== PP_4583, Peptidase, putative, Pseudomonas putida ==

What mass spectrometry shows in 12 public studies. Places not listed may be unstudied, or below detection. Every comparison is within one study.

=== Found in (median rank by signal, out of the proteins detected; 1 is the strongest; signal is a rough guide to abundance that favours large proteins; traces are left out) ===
cultured cells | no. 1100 of 2000 (12 studies, middle half 970 to 1200)

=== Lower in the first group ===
Pseudomonas putida KT2440 engineered strain 2595 | 24 h vs 8 h in tubes | 1.6x (n=3)
Pseudomonas putida KT2440 CRISPRi strains engineered for isoprenol production | CRISPRi PP_0812+PP_0813 vs control strain | 1.7x (n=3)